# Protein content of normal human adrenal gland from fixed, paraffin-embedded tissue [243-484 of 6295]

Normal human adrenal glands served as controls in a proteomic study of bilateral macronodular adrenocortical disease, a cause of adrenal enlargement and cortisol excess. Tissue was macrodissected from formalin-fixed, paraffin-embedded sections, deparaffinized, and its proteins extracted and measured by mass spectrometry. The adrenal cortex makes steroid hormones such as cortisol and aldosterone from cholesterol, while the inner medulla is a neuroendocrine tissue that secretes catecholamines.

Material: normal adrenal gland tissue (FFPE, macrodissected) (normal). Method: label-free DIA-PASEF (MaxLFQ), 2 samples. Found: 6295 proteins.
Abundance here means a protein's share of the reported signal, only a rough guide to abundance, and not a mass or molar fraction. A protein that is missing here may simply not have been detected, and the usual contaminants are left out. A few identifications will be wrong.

| Gene | Protein id | Description | Amount (%) |
| --- | --- | --- | --- |
| ADH7 | P40394 | All-trans-retinol dehydrogenase [NAD(+)] ADH7 | 0.073 |
| RDX | P35241 | Radixin | 0.072 |
| ILF3 | Q12906 | Interleukin enhancer-binding factor 3 | 0.072 |
| IDH3A | P50213 | Isocitrate dehydrogenase [NAD] subunit alpha, mitochondrial | 0.072 |
| HNRNPD | Q14103 | Heterogeneous nuclear ribonucleoprotein D0 | 0.071 |
| GLUD1 | P00367 | Glutamate dehydrogenase 1, mitochondrial | 0.071 |
| QPRT | Q15274 | Nicotinate-nucleotide pyrophosphorylase [carboxylating] | 0.071 |
| G6PD | P11413 | Glucose-6-phosphate 1-dehydrogenase | 0.07 |
| LDHA | P00338 | L-lactate dehydrogenase A chain | 0.07 |
| PFN1 | P07737 | Profilin-1 | 0.07 |
| RPS3 | P23396 | Small ribosomal subunit protein uS3 | 0.07 |
| TUFM | P49411 | Elongation factor Tu, mitochondrial | 0.07 |
| LDAH | Q9H6V9 | Lipid droplet-associated hydrolase | 0.07 |
| SEPTIN2 | Q15019 | Septin-2 | 0.069 |
| ETFB | P38117 | Electron transfer flavoprotein subunit beta | 0.069 |
| GNB2 | P62879 | Guanine nucleotide-binding protein G(I)/G(S)/G(T) subunit beta-2 | 0.069 |
| GRHPR | Q9UBQ7 | Glyoxylate reductase/hydroxypyruvate reductase | 0.069 |
| PRKACA | P17612 | cAMP-dependent protein kinase catalytic subunit alpha | 0.069 |
| EIF4A1 | P60842 | Eukaryotic initiation factor 4A-I | 0.069 |
| ATP5PO | P48047 | ATP synthase peripheral stalk subunit OSCP, mitochondrial | 0.068 |
| RPS15A | P62244 | Small ribosomal subunit protein uS8 | 0.068 |
| ACO2 | Q99798 | Aconitate hydratase, mitochondrial | 0.068 |
| SDHB | P21912 | Succinate dehydrogenase [ubiquinone] iron-sulfur subunit, mitochondrial | 0.068 |
| TAGLN2 | P37802 | Transgelin-2 | 0.068 |
| APOD | P05090 | Apolipoprotein D | 0.068 |
| ATP5MG | O75964 | ATP synthase F(0) complex subunit g, mitochondrial | 0.068 |
| RPL7 | P18124 | Large ribosomal subunit protein uL30 | 0.068 |
| KAT7 | O95251 | Histone acetyltransferase KAT7 | 0.068 |
| PLEC | Q15149 | Plectin | 0.067 |
| COL1A2 | P08123 | Collagen alpha-2(I) chain | 0.067 |
| MVP | Q14764 | Major vault protein | 0.067 |
| VDAC2 | P45880 | Non-selective voltage-gated ion channel VDAC2 | 0.067 |
| AK3 | Q9UIJ7 | GTP:AMP phosphotransferase AK3, mitochondrial | 0.067 |
| RAB1B | Q9H0U4 | Ras-related protein Rab-1B | 0.066 |
| SGSH | P51688 | N-sulphoglucosamine sulphohydrolase | 0.066 |
| HNRNPA1 | P09651 | Heterogeneous nuclear ribonucleoprotein A1 | 0.066 |
| HSD17B4 | P51659 | Peroxisomal multifunctional enzyme type 2 | 0.065 |
| RAB7A | P51149 | Ras-related protein Rab-7a | 0.065 |
| SUCLG1 | P53597 | Succinate--CoA ligase [ADP/GDP-forming] subunit alpha, mitochondrial | 0.065 |
| RPS29 | P62273 | Small ribosomal subunit protein uS14 | 0.065 |
| RGN | Q15493 | Regucalcin | 0.065 |
| PRDX1 | Q06830 | Peroxiredoxin-1 | 0.065 |
| PURA | Q00577 | Transcriptional activator protein Pur-alpha | 0.064 |
| RPS10 | P46783 | Small ribosomal subunit protein eS10 | 0.064 |
| ASS1 | P00966 | Argininosuccinate synthase | 0.064 |
| HNRNPM | P52272 | Heterogeneous nuclear ribonucleoprotein M | 0.064 |
| RPL26 | P61254 | Large ribosomal subunit protein uL24 | 0.063 |
| TMED10 | P49755 | Transmembrane emp24 domain-containing protein 10 | 0.063 |
| FBN1 | P35555 | Fibrillin-1 | 0.063 |
| IGHM | P01871 | Immunoglobulin heavy constant mu | 0.063 |
| MT-CO2 | P00403 | Cytochrome c oxidase subunit 2 | 0.063 |
| DDX39B | Q13838 | Spliceosome RNA helicase DDX39B | 0.062 |
| SERPINB1 | P30740 | Leukocyte elastase inhibitor | 0.062 |
| RPL7A | P62424 | Large ribosomal subunit protein eL8 | 0.062 |
| APOE | P02649 | Apolipoprotein E | 0.062 |
| ME1 | P48163 | NADP-dependent malic enzyme | 0.062 |
| AOC3 | Q16853 | Amine oxidase [copper-containing] 3 | 0.062 |
| PCBP2 | Q15366 | Poly(rC)-binding protein 2 | 0.062 |
| ATP1A1 | P05023 | Sodium/potassium-transporting ATPase subunit alpha-1 | 0.062 |
| SERPINA3 | P01011 | Alpha-1-antichymotrypsin | 0.061 |
| A2M | P01023 | Alpha-2-macroglobulin | 0.061 |
| HAGH | Q16775 | Hydroxyacylglutathione hydrolase, mitochondrial | 0.061 |
| ACADM | P11310 | Medium-chain specific acyl-CoA dehydrogenase, mitochondrial | 0.06 |
| COX5A | P20674 | Cytochrome c oxidase subunit 5A, mitochondrial | 0.06 |
| ITIH4 | Q14624 | Inter-alpha-trypsin inhibitor heavy chain H4 | 0.06 |
| RAB10 | P61026 | Ras-related protein Rab-10 | 0.059 |
| AIFM1 | O95831 | Apoptosis-inducing factor 1, mitochondrial | 0.059 |
| SPTAN1 | Q13813 | Spectrin alpha chain, non-erythrocytic 1 | 0.059 |
| PC | P11498 | Pyruvate carboxylase, mitochondrial | 0.059 |
| SERPINC1 | P01008 | Antithrombin-III | 0.059 |
| GAA | P10253 | Lysosomal alpha-glucosidase | 0.059 |
| PRKAR1A | P10644 | cAMP-dependent protein kinase type I-alpha regulatory subunit | 0.059 |
| MDN1 | Q9NU22 | Midasin | 0.059 |
| ALYREF | Q86V81 | THO complex subunit 4 | 0.059 |
| ABHD14B | Q96IU4 | Putative protein-lysine deacylase ABHD14B | 0.059 |
| NPEPPS | P55786 | Puromycin-sensitive aminopeptidase | 0.058 |
| AP2A1 | O95782 | AP-2 complex subunit alpha-1 | 0.058 |
| RPL31 | P62899 | Large ribosomal subunit protein eL31 | 0.058 |
| C4B | P0C0L5 | Complement C4-B | 0.057 |
| SNRPD3 | P62318 | Small nuclear ribonucleoprotein Sm D3 | 0.057 |
| SEPTIN7 | Q16181 | Septin-7 | 0.057 |
| TMT1A | Q9H8H3 | Thiol S-methyltransferase TMT1A | 0.057 |
| FH | P07954 | Fumarate hydratase, mitochondrial | 0.057 |
| HNRNPH2 | P55795 | Heterogeneous nuclear ribonucleoprotein H2 | 0.057 |
| CAT | P04040 | Catalase | 0.056 |
| GSTK1 | Q9Y2Q3 | Glutathione S-transferase kappa 1 | 0.056 |
| DDOST | P39656 | Dolichyl-diphosphooligosaccharide--protein glycosyltransferase 48 kDa subunit | 0.056 |
| CSTB | P04080 | Cystatin-B | 0.056 |
| PCBP1 | Q15365 | Poly(rC)-binding protein 1 | 0.056 |
| TCP1 | P17987 | T-complex protein 1 subunit alpha | 0.056 |
| EHD1 | Q9H4M9 | EH domain-containing protein 1 | 0.056 |
| LMNB2 | Q03252 | Lamin-B2 | 0.056 |
| ATP5ME | P56385 | ATP synthase F(0) complex subunit e, mitochondrial | 0.056 |
| SOD1 | P00441 | Superoxide dismutase [Cu-Zn] | 0.055 |
| AKR1B10 | O60218 | Aldo-keto reductase family 1 member B10 | 0.055 |
| ATP6V1A | P38606 | V-type proton ATPase catalytic subunit A | 0.055 |
| RIDA | P52758 | 2-iminobutanoate/2-iminopropanoate deaminase | 0.055 |
| QDPR | P09417 | Dihydropteridine reductase | 0.055 |
| ITIH2 | P19823 | Inter-alpha-trypsin inhibitor heavy chain H2 | 0.055 |
| HSD17B11 | Q8NBQ5 | Estradiol 17-beta-dehydrogenase 11 | 0.055 |
| ARL8A | Q96BM9 | ADP-ribosylation factor-like protein 8A | 0.055 |
| MGARP | Q8TDB4 | Protein MGARP | 0.054 |
| RPS28 | P62857 | Small ribosomal subunit protein eS28 | 0.054 |
| PSAP | P07602 | Prosaposin | 0.054 |
| LAMP1 | P11279 | Lysosome-associated membrane glycoprotein 1 | 0.054 |
| DYNC1H1 | Q14204 | Cytoplasmic dynein 1 heavy chain 1 | 0.054 |
| ACO1 | P21399 | Cytoplasmic aconitate hydratase | 0.053 |
| KHDRBS1 | Q07666 | KH domain-containing, RNA-binding, signal transduction-associated protein 1 | 0.053 |
| SERPINH1 | P50454 | Serpin H1 | 0.053 |
| PARK7 | Q99497 | Parkinson disease protein 7 | 0.053 |
| ETFDH | Q16134 | Electron transfer flavoprotein-ubiquinone oxidoreductase, mitochondrial | 0.053 |
| TFAM | Q00059 | Transcription factor A, mitochondrial | 0.053 |
| PSMD6 | Q15008 | 26S proteasome non-ATPase regulatory subunit 6 | 0.053 |
| CLU | P10909 | Clusterin | 0.053 |
| LACTB | P83111 | Serine beta-lactamase-like protein LACTB, mitochondrial | 0.052 |
| CALD1 | Q05682 | Caldesmon | 0.052 |
| PPIB | P23284 | Peptidyl-prolyl cis-trans isomerase B | 0.052 |
| PGD | P52209 | 6-phosphogluconate dehydrogenase, decarboxylating | 0.052 |
| ADH5 | P11766 | Alcohol dehydrogenase class-3 | 0.052 |
| PGRMC1 | O00264 | Membrane-associated progesterone receptor component 1 | 0.052 |
| NID1 | P14543 | Nidogen-1 | 0.051 |
| GGT5 | P36269 | Glutathione hydrolase 5 proenzyme | 0.051 |
| PSMA1 | P25786 | Proteasome subunit alpha type-1 | 0.051 |
| PRKCSH | P14314 | Glucosidase 2 subunit beta | 0.051 |
| BGN | P21810 | Biglycan | 0.051 |
| RPS15 | P62841 | Small ribosomal subunit protein uS19 | 0.05 |
| GBE1 | Q04446 | 1,4-alpha-glucan-branching enzyme | 0.05 |
| CCT6A | P40227 | T-complex protein 1 subunit zeta | 0.05 |
| LTA4H | P09960 | Leukotriene A-4 hydrolase | 0.05 |
| RAP1B | P61224 | Ras-related protein Rap-1b | 0.05 |
| TUBA4A | P68366 | Tubulin alpha-4A chain | 0.05 |
| HNRNPL | P14866 | Heterogeneous nuclear ribonucleoprotein L | 0.05 |
| RPL27 | P61353 | Large ribosomal subunit protein eL27 | 0.05 |
| EIF2S3 | P41091 | Eukaryotic translation initiation factor 2 subunit 3 | 0.05 |
| PEPD | P12955 | Xaa-Pro dipeptidase | 0.05 |
| HPX | P02790 | Hemopexin | 0.049 |
| ATP6V1E1 | P36543 | V-type proton ATPase subunit E 1 | 0.049 |
| IARS1 | P41252 | Isoleucine--tRNA ligase, cytoplasmic | 0.049 |
| CAPZB | P47756 | F-actin-capping protein subunit beta | 0.049 |
| CNN1 | P51911 | Calponin-1 | 0.049 |
| AP2M1 | Q96CW1 | AP-2 complex subunit mu | 0.049 |
| CKB | P12277 | Creatine kinase B-type | 0.049 |
| CKAP4 | Q07065 | Cytoskeleton-associated protein 4 | 0.049 |
| ALAD | P13716 | Delta-aminolevulinic acid dehydratase | 0.048 |
| NDUFA6 | P56556 | NADH dehydrogenase [ubiquinone] 1 alpha subcomplex subunit 6 | 0.048 |
| SLC25A4 | P12235 | ADP/ATP translocase 1 | 0.048 |
| PTGR1 | Q14914 | Prostaglandin reductase 1 | 0.048 |
| PYGB | P11216 | Glycogen phosphorylase, brain form | 0.048 |
| TARS1 | P26639 | Threonine--tRNA ligase 1, cytoplasmic | 0.048 |
| VCL | P18206 | Vinculin | 0.047 |
| SULT1A1 | P50225 | Sulfotransferase 1A1 | 0.047 |
| SLC25A13 | Q9UJS0 | Electrogenic aspartate/glutamate antiporter SLC25A13, mitochondrial | 0.047 |
| HP | P00738 | Haptoglobin | 0.047 |
| GLO1 | Q04760 | Lactoylglutathione lyase | 0.047 |
| CYB5R1 | Q9UHQ9 | NADH-cytochrome b5 reductase 1 | 0.047 |
| RPS13 | P62277 | Small ribosomal subunit protein uS15 | 0.047 |
| ALDH7A1 | P49419 | Alpha-aminoadipic semialdehyde dehydrogenase | 0.047 |
| MGST1 | P10620 | Microsomal glutathione S-transferase 1 | 0.047 |
| SEC22B | O75396 | Vesicle-trafficking protein SEC22b | 0.047 |
| STIP1 | P31948 | Stress-induced-phosphoprotein 1 | 0.047 |
| SNRNP70 | P08621 | U1 small nuclear ribonucleoprotein 70 kDa | 0.047 |
| C10orf67 | Q8IYJ2 | Uncharacterized protein C10orf67, mitochondrial | 0.047 |
| MMAB | Q96EY8 | Corrinoid adenosyltransferase MMAB | 0.046 |
| DECR1 | Q16698 | 2,4-dienoyl-CoA reductase [(3E)-enoyl-CoA-producing], mitochondrial | 0.046 |
| CFL1 | P23528 | Cofilin-1 | 0.046 |
| B2M | P61769 | Beta-2-microglobulin | 0.046 |
| RAB11B | Q15907 | Ras-related protein Rab-11B | 0.046 |
| PLG | P00747 | Plasminogen | 0.046 |
| MAOA | P21397 | Amine oxidase [flavin-containing] A | 0.046 |
| RPL29 | P47914 | Large ribosomal subunit protein eL29 | 0.045 |
| RPL15 | P61313 | Large ribosomal subunit protein eL15 | 0.045 |
| FGB | P02675 | Fibrinogen beta chain | 0.045 |
| RPL21 | P46778 | Large ribosomal subunit protein eL21 | 0.045 |
| MATR3 | P43243 | Matrin-3 | 0.045 |
| EEF1G | P26641 | Elongation factor 1-gamma | 0.045 |
| F13A1 | P00488 | Coagulation factor XIII A chain | 0.045 |
| CAP1 | Q01518 | Adenylyl cyclase-associated protein 1 | 0.044 |
| TNS1 | Q9HBL0 | Tensin-1 | 0.044 |
| GPX1 | P07203 | Glutathione peroxidase 1 | 0.044 |
| HMGB1 | P09429 | High mobility group protein B1 | 0.044 |
| TMEM205 | Q6UW68 | Transmembrane protein 205 | 0.044 |
| HNRNPA0 | Q13151 | Heterogeneous nuclear ribonucleoprotein A0 | 0.044 |
| SCCPDH | Q8NBX0 | Saccharopine dehydrogenase-like oxidoreductase | 0.043 |
| COL1A1 | P02452 | Collagen alpha-1(I) chain | 0.043 |
| SCG2 | P13521 | Secretogranin-2 | 0.043 |
| COA3 | Q9Y2R0 | Cytochrome c oxidase assembly factor 3 homolog, mitochondrial | 0.043 |
| CCT8 | P50990 | T-complex protein 1 subunit theta | 0.043 |
| AHCYL1 | O43865 | S-adenosylhomocysteine hydrolase-like protein 1 | 0.043 |
| RBMX | P38159 | RNA-binding motif protein, X chromosome | 0.043 |
| RPL23A | P62750 | Large ribosomal subunit protein uL23 | 0.043 |
| CCT7 | Q99832 | T-complex protein 1 subunit eta | 0.043 |
| WDR1 | O75083 | WD repeat-containing protein 1 | 0.043 |
| CBR1 | P16152 | Carbonyl reductase [NADPH] 1 | 0.043 |
| AK1 | P00568 | Adenylate kinase isoenzyme 1 | 0.043 |
| DDX3X | O00571 | ATP-dependent RNA helicase DDX3X | 0.043 |
| HBD | P02042 | Hemoglobin subunit delta | 0.043 |
| RPL13 | P26373 | Large ribosomal subunit protein eL13 | 0.043 |
| HSD17B10 | Q99714 | 3-hydroxyacyl-CoA dehydrogenase type-2 | 0.043 |
| CFH | P08603 | Complement factor H | 0.043 |
| CFB | P00751 | Complement factor B | 0.042 |
| HRG | P04196 | Histidine-rich glycoprotein | 0.042 |
| UQCRQ | O14949 | Cytochrome b-c1 complex subunit 8 | 0.042 |
| LSS | P48449 | Lanosterol synthase | 0.042 |
| MFAP2 | P55001 | Microfibrillar-associated protein 2 | 0.042 |
| RPL35A | P18077 | Large ribosomal subunit protein eL33 | 0.042 |
| TM7SF2 | O76062 | Delta(14)-sterol reductase TM7SF2 | 0.042 |
| RPL32 | P62910 | Large ribosomal subunit protein eL32 | 0.042 |
| SLIRP | Q9GZT3 | SRA stem-loop-interacting RNA-binding protein, mitochondrial | 0.042 |
| HLA-A | P04439 | HLA class I histocompatibility antigen, A alpha chain | 0.041 |
| PCCB | P05166 | Propionyl-CoA carboxylase beta chain, mitochondrial | 0.041 |
| STOML2 | Q9UJZ1 | Stomatin-like protein 2, mitochondrial | 0.041 |
| HIBADH | P31937 | 3-hydroxyisobutyrate dehydrogenase, mitochondrial | 0.041 |
| TALDO1 | P37837 | Transaldolase | 0.041 |
| VAPA | Q9P0L0 | Vesicle-associated membrane protein-associated protein A | 0.041 |
| YWHAQ | P27348 | 14-3-3 protein theta | 0.041 |
| RDH14 | Q9HBH5 | Retinol dehydrogenase 14 | 0.041 |
| SAR1A | Q9NR31 | Small COPII coat GTPase SAR1A | 0.041 |
| TXNDC5 | Q8NBS9 | Thioredoxin domain-containing protein 5 | 0.041 |
| COL4A2 | P08572 | Collagen alpha-2(IV) chain | 0.041 |
| CRYAB | P02511 | Alpha-crystallin B chain | 0.041 |
| RPN2 | P04844 | Dolichyl-diphosphooligosaccharide--protein glycosyltransferase subunit 2 | 0.041 |
| TRAF4 | Q9BUZ4 | TNF receptor-associated factor 4 | 0.041 |
| IGHA1 | P01876 | Immunoglobulin heavy constant alpha 1 | 0.041 |
| ELANE | P08246 | Neutrophil elastase | 0.041 |
| PAPSS2 | O95340 | Bifunctional 3'-phosphoadenosine 5'-phosphosulfate synthase 2 | 0.04 |
| RPS17 | P08708 | Small ribosomal subunit protein eS17 | 0.04 |
| HNRNPA3 | P51991 | Heterogeneous nuclear ribonucleoprotein A3 | 0.04 |
| POR | P16435 | NADPH--cytochrome P450 reductase | 0.04 |
| TECR | Q9NZ01 | Very-long-chain enoyl-CoA reductase | 0.04 |
| RACK1 | P63244 | Small ribosomal subunit protein RACK1 | 0.04 |
| FAN1 | Q9Y2M0 | Fanconi-associated nuclease 1 | 0.04 |
| CAVIN1 | Q6NZI2 | Caveolae-associated protein 1 | 0.04 |
| OGDH | Q02218 | 2-oxoglutarate dehydrogenase complex component E1 | 0.04 |
| NDUFS8 | O00217 | NADH dehydrogenase [ubiquinone] iron-sulfur protein 8, mitochondrial | 0.04 |
| EIF3B | P55884 | Eukaryotic translation initiation factor 3 subunit B | 0.04 |
| ASAH1 | Q13510 | Acid ceramidase | 0.04 |
| GPD1L | Q8N335 | Glycerol-3-phosphate dehydrogenase 1-like protein | 0.04 |
| GNAI2 | P04899 | Guanine nucleotide-binding protein G(i) subunit alpha-2 | 0.04 |
| VARS1 | P26640 | Valine--tRNA ligase | 0.039 |
| RPS3A | P61247 | Small ribosomal subunit protein eS1 | 0.039 |
| MAP2K2 | P36507 | Dual specificity mitogen-activated protein kinase kinase 2 | 0.039 |
| COL18A1 | P39060 | Collagen alpha-1(XVIII) chain | 0.039 |